SCGB1D2 Secretoglobin family 1D member 2, Homo sapiens

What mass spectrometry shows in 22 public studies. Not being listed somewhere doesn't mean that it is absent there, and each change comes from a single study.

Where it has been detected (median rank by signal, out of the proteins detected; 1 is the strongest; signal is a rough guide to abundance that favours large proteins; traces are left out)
sweat; #8 of 920 (2 studies, 8 to 9)
nasal secretions; #170 of 1400 (1 study)
epithelium overlying fibroblastic foci; #420 of 2500 (1 study)
alveoli; #350 of 1400 (1 study)
uterine fluid; #540 of 2400 (1 study)
semen; #670 of 1800 (1 study)
amniotic fluid; #730 of 1800 (1 study)
honeycomb cyst airway; #1100 of 3500 (1 study)
stratum corneum; #1200 of 3500 (1 study)
tear fluid; #990 of 2400 (3 studies, 840 to 1100)
sputum; #660 of 960 (1 study)
small airway; #1100 of 2600 (1 study)
breast; #1900 of 7300 (1 study)
fibroblastic foci; #1500 of 2700 (1 study)
skin; #1700 of 3400 (3 studies, 170 to 1800)
transplanted colon organoids; #2700 of 4700 (1 study)
ovarian tumor; #3400 of 6400 (1 study)

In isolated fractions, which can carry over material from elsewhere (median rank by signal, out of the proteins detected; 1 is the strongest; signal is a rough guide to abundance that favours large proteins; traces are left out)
colorectal cancer organoids, culture medium; #260 of 3700 (1 study)
MCF7 cells, extracellular vesicles; #580 of 2600 (1 study)

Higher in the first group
20 µM E2 vs untreated — human BT474 breast cancer cells — 11x (n=4)
differentiated cells vs stem cells — differentiated epithelial cells of human colon organoids grown in vitro vs stem cells of human colon organoids grown in vitro — 2.2x (n=3)
goblet cells vs stem cells — goblet cells of human colon organoids grown in vitro vs stem cells of human colon organoids grown in vitro — 1.8x (n=3)
abrocitinib 4 weeks vs before treatment, lesional skin — skin tape strips from adults with moderate-to-severe atopic dermatitis, abrocitinib arm — 4.4x (n=11)

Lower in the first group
wild-type anastellin (30 µM, 24 h) vs untreated — conditioned basal media from primary human coronary artery smooth muscle cells — 3.2x (n=3)
7 days after wounding vs 1 day after wounding — full-thickness skin biopsies from leg wounds of healthy older adults — 4x (n=14)

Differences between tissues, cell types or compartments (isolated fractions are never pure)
fibroblastic foci vs IPF alveoli — laser-capture microdissected formalin-fixed lung tissue from humans — 4x lower (n=12)
PC3 vs 22RV1 cells, both vehicle controls in full medium — Homo sapiens — quantified only in 22RV1 control (n=2)